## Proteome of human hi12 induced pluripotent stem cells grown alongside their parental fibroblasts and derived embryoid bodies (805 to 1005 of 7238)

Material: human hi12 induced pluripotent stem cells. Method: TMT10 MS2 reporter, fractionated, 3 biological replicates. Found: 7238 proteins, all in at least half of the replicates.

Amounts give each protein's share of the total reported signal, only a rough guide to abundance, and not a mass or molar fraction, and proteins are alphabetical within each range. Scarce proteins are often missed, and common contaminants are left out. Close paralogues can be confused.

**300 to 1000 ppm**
Chromobox protein homolog 3 (CBX3); Chromosome alignment-maintaining phosphoprotein 1 (CHAMP1); Chromodomain-helicase-DNA-binding protein 7 (CHD7); Guanine nucleotide-binding protein-like 3 (GNL3); Cytosol aminopeptidase (LAP3); Membrane-associated guanylate kinase, WW and PDZ domain-containing protein 1 (MAGI1); Small ribosomal subunit protein uS9m (MRPS9); Metastasis-associated protein MTA1 (MTA1); Neuron navigator 1 (NAV1); UDP-N-acetylglucosamine--peptide N-acetylglucosaminyltransferase 110 kDa subunit (OGT); 26S proteasome non-ATPase regulatory subunit 11 (PSMD11); RNA-binding protein 27 (RBM27); Serine/threonine-protein kinase 26 (STK26); TBC1 domain family member 4 (TBC1D4); Tripeptidyl-peptidase 2 (TPP2); Zinc finger MYM-type protein 4 (ZMYM4).

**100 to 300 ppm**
3-ketoacyl-CoA thiolase, mitochondrial (ACAA2); Cytosolic acyl coenzyme A thioester hydrolase (ACOT7); Actin, alpha cardiac muscle 1 (ACTC1); Actin-related protein 3 (ACTR3); Activity-dependent neuroprotector homeobox protein (ADNP); Proteasomal ubiquitin receptor ADRM1 (ADRM1); Apoptosis-inducing factor 1, mitochondrial (AIFM1); 4-trimethylaminobutyraldehyde dehydrogenase (ALDH9A1); Fructose-bisphosphate aldolase C (ALDOC); Ankyrin repeat and LEM domain-containing protein 2 (ANKLE2); Annexin A5 (ANXA5); DNA repair nuclease/redox regulator APEX1 (APEX1); Arf-GAP with Rho-GAP domain, ANK repeat and PH domain-containing protein 1 (ARAP1).
Rho GTPase-activating protein 35 (ARHGAP35); Activating transcription factor 7-interacting protein 1 (ATF7IP); Transcriptional regulator ATRX (ATRX); Large proline-rich protein BAG6 (BAG6); Ribosome biogenesis protein BOP1 (BOP1); Basigin (BSG); Transcription factor BTF3 (BTF3); eIF5-mimic protein 1 (BZW2); PAT complex subunit CCDC47 (CCDC47); Serine/threonine-protein kinase MRCK beta (CDC42BPB); Cyclin-dependent kinase 12 (CDK12); CUGBP Elav-like family member 1 (CELF1); Centromere protein H (CENPH).
Centrosomal protein of 131 kDa (CEP131); Chromatin assembly factor 1 subunit A (CHAF1A); Calcium homeostasis endoplasmic reticulum protein (CHERP); Anamorsin (CIAPIN1); Creatine kinase B-type (CKB); Clathrin interactor 1 (CLINT1); ATP-dependent clpX-like chaperone, mitochondrial (CLPX); COP9 signalosome complex subunit 2 (COPS2); Cleavage and polyadenylation specificity factor subunit 6 (CPSF6); Cellular retinoic acid-binding protein 1 (CRABP1); Cullin-2 (CUL2); ATP-dependent RNA helicase DDX3Y (DDX3Y); ATP-dependent RNA helicase DDX54 (DDX54).
Protein DEK (DEK); Delta(24)-sterol reductase (DHCR24); Pre-mRNA-splicing factor ATP-dependent RNA helicase DHX16 (DHX16); Dynamin-2 (DNM2); Dipeptidyl peptidase 3 (DPP3); Probable rRNA-processing protein EBP2 (EBNA1BP2); Eukaryotic translation initiation factor 2A (EIF2A); Eukaryotic translation initiation factor 3 subunit E (EIF3E); ELAV-like protein 1 (ELAVL1); Elongin-A (ELOA); Receptor tyrosine-protein kinase erbB-2 (ERBB2); Epithelial splicing regulatory protein 1 (ESRP1); RNA-binding protein EWS (EWSR1).
Junctional adhesion molecule A (F11R); Phenylalanine--tRNA ligase beta subunit (FARSB); rRNA 2'-O-methyltransferase fibrillarin (FBL); Fermitin family homolog 2 (FERMT2); Fumarate hydratase, mitochondrial (FH); Peptidyl-prolyl cis-trans isomerase FKBP3 (FKBP3); Far upstream element-binding protein 3 (FUBP3); Glucose-6-phosphate 1-dehydrogenase (G6PD); Elongation factor G, mitochondrial (GFM1); Glutamine--fructose-6-phosphate aminotransferase [isomerizing] 2 (GFPT2); Gamma-glutamylcyclotransferase (GGCT); Glutathione reductase, mitochondrial (GSR); General transcription factor IIF subunit 1 (GTF2F1).
PTB domain-containing engulfment adapter protein 1 (GULP1); 2-hydroxyacyl-CoA lyase 1 (HACL1); Hepatoma-derived growth factor (HDGF); Non-histone chromosomal protein HMG-17 (HMGN2); Heterogeneous nuclear ribonucleoprotein H3 (HNRNPH3); Protein Hook homolog 1 (HOOK1); Basement membrane-specific heparan sulfate proteoglycan core protein (HSPG2); Importin-7 (IPO7); Importin-9 (IPO9); Integrin beta-5 (ITGB5); Lysine-specific histone demethylase 1A (KDM1A); Kinesin-like protein KIF14 (KIF14); Kinesin-like protein KIF20B (KIF20B).
KRR1 small subunit processome component homolog (KRR1); Keratin, type I cytoskeletal 19 (KRT19); La-related protein 4 (LARP4); Putative RNA-binding protein Luc7-like 1 (LUC7L); Luc7-like protein 3 (LUC7L3); Mediator of DNA damage checkpoint protein 1 (MDC1); Methionine aminopeptidase 2 (METAP2); [F-actin]-monooxygenase MICAL1 (MICAL1); DNA mismatch repair protein Mlh1 (MLH1); U3 small nucleolar ribonucleoprotein protein MPP10 (MPHOSPH10); Myelin expression factor 2 (MYEF2); Kinetochore protein NDC80 homolog (NDC80); NADH-ubiquinone oxidoreductase 75 kDa subunit, mitochondrial (NDUFS1).
Na(+)/H(+) exchange regulatory cofactor NHE-RF1 (NHERF1); Nucleolar protein 56 (NOP56); Nuclear pore complex protein Nup155 (NUP155); Nuclear pore complex protein Nup214 (NUP214); Nuclear pore complex protein Nup50 (NUP50); Polyadenylate-binding protein 2 (PABPN1); Platelet-activating factor acetylhydrolase IB subunit beta (PAFAH1B1); Serine/threonine-protein kinase PAK 2 (PAK2); Protein PBDC1 (PBDC1); Protocadherin-1 (PCDH1); Phosphoenolpyruvate carboxykinase [GTP], mitochondrial (PCK2); Pyruvate dehydrogenase E1 component subunit beta, mitochondrial (PDHB); Prohibitin 1 (PHB1).
Mitochondrial-processing peptidase subunit beta (PMPCB); DNA polymerase delta catalytic subunit (POLD1); DNA-directed RNA polymerase I subunit RPA1 (POLR1A); DNA-directed RNA polymerase III subunit RPC1 (POLR3A); Suppressor of SWI4 1 homolog (PPAN); Peptidyl-prolyl cis-trans isomerase-like 4 (PPIL4); Serine/threonine-protein phosphatase 2A 55 kDa regulatory subunit B alpha isoform (PPP2R2A); Serine/threonine-protein phosphatase 4 regulatory subunit 3A (PPP4R3A); Serine/threonine-protein phosphatase 5 (PPP5C); Serine/threonine-protein phosphatase 6 regulatory subunit 3 (PPP6R3); Thioredoxin-dependent peroxide reductase, mitochondrial (PRDX3); Proteasome subunit alpha type-4 (PSMA4); 26S proteasome non-ATPase regulatory subunit 12 (PSMD12).
26S proteasome non-ATPase regulatory subunit 14 (PSMD14); Inactive tyrosine-protein kinase 7 (PTK7); Prothymosin alpha (PTMA); Tyrosine-protein phosphatase non-receptor type 23 (PTPN23); Glycogen phosphorylase, liver form (PYGL); Rab3 GTPase-activating protein catalytic subunit (RAB3GAP1); Rab GTPase-binding effector protein 1 (RABEP1); RNA-binding protein Raly (RALY); Histone-binding protein RBBP4 (RBBP4); RNA-binding protein 12 (RBM12); RNA-binding protein 6 (RBM6); RNA-binding protein with multiple splicing (RBPMS); Large ribosomal subunit protein uL5 (RPL11).
Large ribosomal subunit protein eL20 (RPL18A); Large ribosomal subunit protein uL24 (RPL26); Large ribosomal subunit protein eL28 (RPL28); Large ribosomal subunit protein eL29 (RPL29); Large ribosomal subunit protein eL30 (RPL30); Large ribosomal subunit protein eL6 (RPL6); Large ribosomal subunit protein P2 (RPLP2); Small ribosomal subunit protein uS10 (RPS20); Small ribosomal subunit protein eS28 (RPS28); Small ribosomal subunit protein eS7 (RPS7); SUMO-activating enzyme subunit 1 (SAE1); Scaffold attachment factor B2 (SAFB2); Histone deacetylase complex subunit SAP18 (SAP18).
Protein scribble homolog (SCRIB); SEC23-interacting protein (SEC23IP); Serpin B9 (SERPINB9); Protein SET (SET/SETSIP); Splicing factor 1 (SF1); Splicing factor 3A subunit 3 (SF3A3); SH3 and PX domain-containing protein 2B (SH3PXD2B); Shootin-1 (SHTN1); Neutral amino acid transporter B(0) (SLC1A5); Electrogenic aspartate/glutamate antiporter SLC25A13, mitochondrial (SLC25A13); Solute carrier family 25 member 3 (SLC25A3); Sarcolemmal membrane-associated protein (SLMAP); Spermine synthase (SMS).
Synaptosomal-associated protein 23 (SNAP23); U5 small nuclear ribonucleoprotein 40 kDa protein (SNRNP40); Superoxide dismutase [Cu-Zn] (SOD1); C-Jun-amino-terminal kinase-interacting protein 4 (SPAG9); Cytospin-A (SPECC1L); Serine/arginine-rich splicing factor 7 (SRSF7); Single-stranded DNA-binding protein, mitochondrial (SSBP1); Hsc70-interacting protein (ST13/ST13P5); Activated RNA polymerase II transcriptional coactivator p15 (SUB1); Succinate--CoA ligase [ADP-forming] subunit beta, mitochondrial (SUCLA2); Surfeit locus protein 6 (SURF6); Symplekin (SYMPK); THO complex subunit 1 (THOC1).
Nucleolysin TIAR (TIAL1); TATA element modulatory factor (TMF1); Torsin-1A-interacting protein 1 (TOR1AIP1); Thyroid receptor-interacting protein 11 (TRIP11); Tetratricopeptide repeat protein 1 (TTC1); Tubulin beta-3 chain (TUBB3); Gamma-taxilin (TXLNG); Thioredoxin-like protein 1 (TXNL1); Uridine 5'-monophosphate synthase (UMPS); Regulator of nonsense transcripts 2 (UPF2); Cytochrome b-c1 complex subunit 2, mitochondrial (UQCRC2); Ubiquitin carboxyl-terminal hydrolase 10 (USP10); U3 small nucleolar RNA-associated protein 18 homolog (UTP18).
Non-selective voltage-gated ion channel VDAC1 (VDAC1); Zinc finger MYM-type protein 3 (ZMYM3); Zinc finger Ran-binding domain-containing protein 2 (ZRANB2).